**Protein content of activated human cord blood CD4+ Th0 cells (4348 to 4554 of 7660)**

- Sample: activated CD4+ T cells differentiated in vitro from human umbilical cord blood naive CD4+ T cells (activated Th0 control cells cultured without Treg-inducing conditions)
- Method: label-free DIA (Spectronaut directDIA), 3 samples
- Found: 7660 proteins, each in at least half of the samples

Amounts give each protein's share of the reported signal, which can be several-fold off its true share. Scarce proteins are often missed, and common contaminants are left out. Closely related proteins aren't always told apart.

rank	gene name	protein id	protein name	amount (ppm)
4348	METTL13	Q8N6R0	eEF1A lysine and N-terminal methyltransferase	7.3
4349	ZBTB40	Q9NUA8	Zinc finger and BTB domain-containing protein 40	7.3
4350	WDR6	Q9NNW5	tRNA (34-2'-O)-methyltransferase regulator WDR6	7.3
4351	GDI1	P31150	Rab GDP dissociation inhibitor alpha	7.3
4352	POMK	Q9H5K3	Protein O-mannose kinase	7.3
4353	CROT	Q9UKG9	Peroxisomal carnitine O-octanoyltransferase	7.3
4354	PSMG1	O95456	Proteasome assembly chaperone 1	7.3
4355	PNPLA2	Q96AD5	Patatin-like phospholipase domain-containing protein 2	7.3
4356	SBF1	O95248	Myotubularin-related protein 5	7.3
4357	HAUS4	Q9H6D7	HAUS augmin-like complex subunit 4	7.3
4358	NAA10	P41227	N-alpha-acetyltransferase 10	7.3
4359	PPP5C	P53041	Serine/threonine-protein phosphatase 5	7.3
4360	PLSCR1	O15162	Phospholipid scramblase 1	7.3
4361	ALKBH2	Q6NS38	DNA oxidative demethylase ALKBH2	7.3
4362	TMEM147	Q9BVK8	BOS complex subunit TMEM147	7.2
4363	CD320	Q9NPF0	CD320 antigen	7.2
4364	BOD1L1	Q8NFC6	Biorientation of chromosomes in cell division protein 1-like 1	7.2
4365	TOR4A	Q9NXH8	Torsin-4A	7.2
4366	DPAGT1	Q9H3H5	UDP-N-acetylglucosamine--dolichyl-phosphate N-acetylglucosaminephosphotransferase	7.2
4367	ACTR6	Q9GZN1	Actin-related protein 6	7.2
4368	EIF2B3	Q9NR50	Translation initiation factor eIF2B subunit gamma	7.2
4369	NDUFC1	O43677	NADH dehydrogenase [ubiquinone] 1 subunit C1, mitochondrial	7.2
4370	RNF6	Q9Y252	E3 ubiquitin-protein ligase RNF6	7.2
4371	RECQL5	O94762	ATP-dependent DNA helicase Q5	7.2
4372	ZRSR2	Q15696	U2 small nuclear ribonucleoprotein auxiliary factor 35 kDa subunit-related protein 2	7.2
4373	NAB2	Q15742	NGFI-A-binding protein 2	7.2
4374	CLASRP	Q8N2M8	CLK4-associating serine/arginine rich protein	7.2
4375	AASDHPPT	Q9NRN7	L-aminoadipate-semialdehyde dehydrogenase-phosphopantetheinyl transferase	7.2
4376	ANO10	Q9NW15	Anoctamin-10	7.2
4377	AP3M1	Q9Y2T2	AP-3 complex subunit mu-1	7.2
4378	MLLT3	P42568	Protein AF-9	7.2
4379	CWF19L1	Q69YN2	CWF19-like protein 1	7.2
4380	SYT11	Q9BT88	Synaptotagmin-11	7.2
4381	SGO1	Q5FBB7	Shugoshin 1	7.2
4382	MAFK	O60675	Transcription factor MafK	7.2
4383	PCYT2	Q99447	Ethanolamine-phosphate cytidylyltransferase	7.2
4384	LRRFIP2	Q9Y608	Leucine-rich repeat flightless-interacting protein 2	7.2
4385	EMC9	Q9Y3B6	ER membrane protein complex subunit 9	7.1
4386	TFDP1	Q14186	Transcription factor Dp-1	7.1
4387	MFSD1	Q9H3U5	Lysosomal dipeptide transporter MFSD1	7.1
4388	GNPTAB	Q3T906	N-acetylglucosamine-1-phosphotransferase subunits alpha/beta	7.1
4389	HMG20B	Q9P0W2	SWI/SNF-related matrix-associated actin-dependent regulator of chromatin subfamily E member 1-related	7.1
4390	DCP2	Q8IU60	m7GpppN-mRNA hydrolase	7.1
4391	PSMF1	Q92530	Proteasome inhibitor PI31 subunit	7.1
4392	TNFSF8	P32971	Tumor necrosis factor ligand superfamily member 8	7.1
4393	CCS	O14618	Copper chaperone for superoxide dismutase	7.1
4394	KMT2D	O14686	Histone-lysine N-methyltransferase 2D	7.1
4395	APOL3	O95236	Apolipoprotein L3	7.1
4396	BLVRA	P53004	Biliverdin reductase A	7.1
4397	PUS7	Q96PZ0	Pseudouridylate synthase 7 homolog	7.1
4398	CLSTN1	O94985	Calsyntenin-1	7.1
4399	BIN1	O00499	Myc box-dependent-interacting protein 1	7.1
4400	SUSD6	Q92537	Sushi domain-containing protein 6	7.1
4401	PEX10	O60683	Peroxisome biogenesis factor 10	7.1
4402	MECR	Q9BV79	Enoyl-[acyl-carrier-protein] reductase, mitochondrial	7.1
4403	RO60	P10155	RNA-binding protein RO60	7.1
4404	UBA3	Q8TBC4	NEDD8-activating enzyme E1 catalytic subunit	7.1
4405	NELFB	Q8WX92	Negative elongation factor B	7.1
4406	GFPT2	O94808	Glutamine--fructose-6-phosphate aminotransferase [isomerizing] 2	7.1
4407	QSOX1	O00391	Sulfhydryl oxidase 1	7.1
4408	NEDD9	Q14511	Enhancer of filamentation 1	7
4409	PSD4	Q8NDX1	PH and SEC7 domain-containing protein 4	7
4410	GALK1	P51570	Galactokinase	7
4411	IL1RAP	Q9NPH3	Interleukin-1 receptor accessory protein	7
4412	CDK8	P49336	Cyclin-dependent kinase 8	7
4413	OGFR	Q9NZT2	Opioid growth factor receptor	7
4414	ZFP91	Q96JP5	E3 ubiquitin-protein ligase ZFP91	7
4415	RLIG1	Q8N999	RNA ligase 1	7
4416	VBP1	P61758	Prefoldin subunit 3	7
4417	NANS	Q9NR45	N-acetylneuraminate-9-phosphate synthase	7
4418	GNL1	P36915	Guanine nucleotide-binding protein-like 1	7
4419	ATM	Q13315	Serine-protein kinase ATM	7
4420	ST3GAL1	Q11201	CMP-N-acetylneuraminate-beta-galactosamide-alpha-2,3-sialyltransferase 1	7
4421	RASGRP1	O95267	RAS guanyl-releasing protein 1	7
4422	PHF20	Q9BVI0	PHD finger protein 20	7
4423	TMEM14C	Q9P0S9	Transmembrane protein 14C	7
4424	CYLD	Q9NQC7	Ubiquitin carboxyl-terminal hydrolase CYLD	7
4425	AMACR	Q9UHK6	Alpha-methylacyl-CoA racemase	7
4426	HAGH	Q16775	Hydroxyacylglutathione hydrolase, mitochondrial	7
4427	MYCBP2	O75592	E3 ubiquitin-protein ligase MYCBP2	7
4428	CRELD2	Q6UXH1	Protein disulfide isomerase CRELD2	7
4429	TIGD2	Q4W5G0	Tigger transposable element-derived protein 2	7
4430	SGF29	Q96ES7	SAGA-associated factor 29	7
4431	RBM33	Q96EV2	RNA-binding protein 33	7
4432	PLBD2	Q8NHP8	Putative phospholipase B-like 2	7
4433	LMBR1L	Q6UX01	Protein LMBR1L	7
4434	TBC1D10A	Q9BXI6	TBC1 domain family member 10A	7
4435	PDXDC1	Q6P996	Pyridoxal-dependent decarboxylase domain-containing protein 1	7
4436	INO80B	Q9C086	INO80 complex subunit B	7
4437	MPV17	P39210	Mitochondrial inner membrane protein Mpv17	6.9
4438	MPZL2	O60487	Myelin protein zero-like protein 2	6.9
4439	LIME1	Q9H400	Lck-interacting transmembrane adapter 1	6.9
4440	MLH1	P40692	DNA mismatch repair protein Mlh1	6.9
4441	PLXNA1	Q9UIW2	Plexin-A1	6.9
4442	UBAP2	Q5T6F2	Ubiquitin-associated protein 2	6.9
4443	UBXN6	Q9BZV1	UBX domain-containing protein 6	6.9
4444	MOB3A	Q96BX8	MOB kinase activator 3A	6.9
4445	TAF10	Q12962	Transcription initiation factor TFIID subunit 10	6.9
4446	MICAL1	Q8TDZ2	[F-actin]-monooxygenase MICAL1	6.9
4447	HJURP	Q8NCD3	Holliday junction recognition protein	6.9
4448	IKZF4	Q9H2S9	Zinc finger protein Eos	6.9
4449	FYB1	O15117	FYN-binding protein 1	6.9
4450	MSL1	Q68DK7	Male-specific lethal 1 homolog	6.9
4451	FAH	P16930	Fumarylacetoacetase	6.9
4452	MAGED2	Q9UNF1	Melanoma-associated antigen D2	6.9
4453	YTHDF1	Q9BYJ9	YTH domain-containing family protein 1	6.9
4454	ESRRA	P11474	Steroid hormone receptor ERR1	6.9
4455	RPS4Y1	P22090	Small ribosomal subunit protein eS4, Y isoform 1	6.9
4456	SLC38A9	Q8NBW4	Neutral amino acid transporter 9	6.9
4457	ABCF3	Q9NUQ8	ATP-binding cassette sub-family F member 3	6.9
4458	IL17RA	Q96F46	Interleukin-17 receptor A	6.9
4459	NCOA6	Q14686	Nuclear receptor coactivator 6	6.9
4460	VANGL1	Q8TAA9	Vang-like protein 1	6.8
4461	VAV1	P15498	Proto-oncogene vav	6.8
4462	SORD	Q00796	Sorbitol dehydrogenase	6.8
4463	USP33	Q8TEY7	Ubiquitin carboxyl-terminal hydrolase 33	6.8
4464	PPP2R5D	Q14738	Serine/threonine-protein phosphatase 2A 56 kDa regulatory subunit delta isoform	6.8
4465	GET4	Q7L5D6	Golgi to ER traffic protein 4 homolog	6.8
4466	EPN3	Q9H201	Epsin-3	6.8
4467	FMR1	Q06787	Fragile X messenger ribonucleoprotein 1	6.8
4468	GTPBP3	Q969Y2	5-taurinomethyluridine-[tRNA] synthase subunit GTPB3, mitochondrial	6.8
4469	ZNHIT3	Q15649	Zinc finger HIT domain-containing protein 3	6.8
4470	MRM2	Q9UI43	rRNA methyltransferase 2, mitochondrial	6.8
4471	SIL1	Q9H173	Nucleotide exchange factor SIL1	6.8
4472	NGLY1	Q96IV0	Peptide-N(4)-(N-acetyl-beta-glucosaminyl)asparagine amidase	6.8
4473	SLC38A7	Q9NVC3	Sodium-coupled neutral amino acid transporter 7	6.8
4474	ITPA	Q9BY32	Inosine triphosphate pyrophosphatase	6.8
4475	KAT2A	Q92830	Histone acetyltransferase KAT2A	6.8
4476	AEBP2	Q6ZN18	Zinc finger protein AEBP2	6.8
4477	EPC2	Q52LR7	Enhancer of polycomb homolog 2	6.8
4478	CTLA4	P16410	Cytotoxic T-lymphocyte protein 4	6.8
4479	TRIM38	O00635	E3 ubiquitin-protein ligase TRIM38	6.8
4480	GRN	P28799	Progranulin	6.8
4481	FBXO22	Q8NEZ5	F-box only protein 22	6.8
4482	NDUFAB1	O14561	Acyl carrier protein, mitochondrial	6.8
4483	MVK	Q03426	Mevalonate kinase	6.8
4484	GEMIN6	Q8WXD5	Gem-associated protein 6	6.8
4485	PTPRK	Q15262	Receptor-type tyrosine-protein phosphatase kappa	6.8
4486	WASHC5	Q12768	WASH complex subunit 5	6.8
4487	CBL	P22681	E3 ubiquitin-protein ligase CBL	6.8
4488	TMEM87A	Q8NBN3	Transmembrane protein 87A	6.8
4489	ICE1	Q9Y2F5	Little elongation complex subunit 1	6.8
4490	TBC1D17	Q9HA65	TBC1 domain family member 17	6.8
4491	GGT7	Q9UJ14	Glutathione hydrolase 7	6.8
4492	BPNT1	O95861	3'(2'),5'-bisphosphate nucleotidase 1	6.7
4493	C1orf43	Q9BWL3	Protein C1orf43	6.7
4494	PRELID1	Q9Y255	PRELI domain-containing protein 1, mitochondrial	6.7
4495	GPANK1	O95872	G patch domain and ankyrin repeat-containing protein 1	6.7
4496	ELP3	Q9H9T3	Elongator complex protein 3	6.7
4497	ALG13	Q9NP73	UDP-N-acetylglucosamine transferase subunit ALG13	6.7
4498	MELK	Q14680	Maternal embryonic leucine zipper kinase	6.7
4499	ABTB3	A6QL63	Ankyrin repeat- and BTB/POZ domain-containing protein 3	6.7
4500	ABHD17B	Q5VST6	Alpha/beta hydrolase domain-containing protein 17B	6.7
4501	TRMT11	Q7Z4G4	tRNA (guanine(10)-N(2))-methyltransferase TRMT11	6.7
4502	PITHD1	Q9GZP4	PITH domain-containing protein 1	6.7
4503	MTMR1	Q13613	Phosphatidylinositol-3-phosphate phosphatase MTMR1	6.7
4504	CEP97	Q8IW35	Centrosomal protein of 97 kDa	6.7
4505	CXXC1	Q9P0U4	CXXC-type zinc finger protein 1	6.7
4506	RPLP1	P05386	Large ribosomal subunit protein P1	6.7
4507	HSCB	Q8IWL3	Iron-sulfur cluster co-chaperone protein HscB	6.7
4508	RBFA	Q8N0V3	Putative ribosome-binding factor A, mitochondrial	6.7
4509	C6orf89	Q6UWU4	Bombesin receptor-activated protein C6orf89	6.7
4510	STK35	Q8TDR2	Serine/threonine-protein kinase 35	6.7
4511	POLR1F	Q3B726	DNA-directed RNA polymerase I subunit RPA43	6.7
4512	UCK2	Q9BZX2	Uridine-cytidine kinase 2	6.7
4513	RTN4IP1	Q8WWV3	NAD(P)H oxidoreductase RTN4IP1, mitochondrial	6.7
4514	NUS1	Q96E22	Dehydrodolichyl diphosphate synthase complex subunit NUS1	6.7
4515	SIRT7	Q9NRC8	NAD-dependent protein deacetylase sirtuin-7	6.7
4516	CIP2A	Q8TCG1	Protein CIP2A	6.7
4517	SUPT7L	O94864	STAGA complex 65 subunit gamma	6.7
4518	COG1	Q8WTW3	Conserved oligomeric Golgi complex subunit 1	6.7
4519	GYS1	P13807	Glycogen [starch] synthase, muscle	6.6
4520	NUDT9	Q9BW91	ADP-ribose pyrophosphatase, mitochondrial	6.6
4521	IQGAP2	Q13576	Ras GTPase-activating-like protein IQGAP2	6.6
4522	POT1	Q9NUX5	Protection of telomeres protein 1	6.6
4523	DDX60	Q8IY21	Probable ATP-dependent RNA helicase DDX60	6.6
4524	CDC26	Q8NHZ8	Anaphase-promoting complex subunit CDC26	6.6
4525	SELENOO	Q9BVL4	Protein adenylyltransferase SelO, mitochondrial	6.6
4526	HMCES	Q96FZ2	Abasic site processing protein HMCES	6.6
4527	ACTR8	Q9H981	Actin-related protein 8	6.6
4528	GPATCH1	Q9BRR8	G patch domain-containing protein 1	6.6
4529	NAA50	Q9GZZ1	N-alpha-acetyltransferase 50	6.6
4530	MTX3	Q5HYI7	Metaxin-3	6.6
4531	NUBPL	Q8TB37	Iron-sulfur cluster transfer protein NUBPL	6.6
4532	ARHGAP25	P42331	Rho GTPase-activating protein 25	6.6
4533	ACSS2	Q9NR19	Acetyl-coenzyme A synthetase, cytoplasmic	6.6
4534	MRPS18C	Q9Y3D5	Small ribosomal subunit protein bS18m	6.6
4535	ZCRB1	Q8TBF4	Zinc finger CCHC-type and RNA-binding motif-containing protein 1	6.6
4536	HGSNAT	Q68CP4	Heparan-alpha-glucosaminide N-acetyltransferase	6.6
4537	POTEI	P0CG38	POTE ankyrin domain family member I	6.6
4538	PAQR4	Q8N4S7	Progestin and adipoQ receptor family member 4	6.6
4539	ZDHHC18	Q9NUE0	Palmitoyltransferase ZDHHC18	6.6
4540	CWF19L2	Q2TBE0	CWF19-like protein 2	6.6
4541	COPS2	P61201	COP9 signalosome complex subunit 2	6.6
4542	DHX34	Q14147	Probable ATP-dependent RNA helicase DHX34	6.6
4543	ACP5	P13686	Tartrate-resistant acid phosphatase type 5	6.5
4544	FIBP	O43427	Acidic fibroblast growth factor intracellular-binding protein	6.5
4545	USP25	Q9UHP3	Ubiquitin carboxyl-terminal hydrolase 25	6.5
4546	CARD11	Q9BXL7	Caspase recruitment domain-containing protein 11	6.5
4547	USP15	Q9Y4E8	Ubiquitin carboxyl-terminal hydrolase 15	6.5
4548	ATP11C	Q8NB49	Phospholipid-transporting ATPase IG	6.5
4549	MSRB2	Q9Y3D2	Methionine-R-sulfoxide reductase B2, mitochondrial	6.5
4550	WRN	Q14191	Bifunctional 3'-5' exonuclease/ATP-dependent helicase WRN	6.5
4551	NOTCH1	P46531	Neurogenic locus notch homolog protein 1	6.5
4552	CENPM	Q9NSP4	Centromere protein M	6.5
4553	BMP2K	Q9NSY1	BMP-2-inducible protein kinase	6.5
4554	ARRB1	P49407	Beta-arrestin-1	6.5